VIT_01s0010g01130, 6-phosphogluconate dehydrogenase, decarboxylating, Vitis vinifera

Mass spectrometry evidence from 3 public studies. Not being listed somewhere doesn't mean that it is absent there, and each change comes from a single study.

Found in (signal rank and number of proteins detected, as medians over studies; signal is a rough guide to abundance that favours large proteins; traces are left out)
* berry skin (Vitis vinifera with Vitis labrusca): #55 of 820 (1 study)
* berry skin (Vitis vinifera with Vitis berlandieri with Vitis riparia): #70 of 1000 (1 study)
* berry skin: #83 of 1000 (1 study)
* leaf petiole (Vitis vinifera with Grapevine red blotch virus): #210 of 4000 (1 study)
* berry mesocarp: #140 of 1400 (1 study)
* leaf petiole: #270 of 3900 (1 study)
* leaf (Vitis vinifera with Grapevine red blotch virus): #270 of 3000 (1 study)
* leaf: #290 of 2900 (1 study)
* young leaf: #280 of 2400 (1 study)
* young leaf (Vitis vinifera with Grapevine red blotch virus): #280 of 2400 (1 study)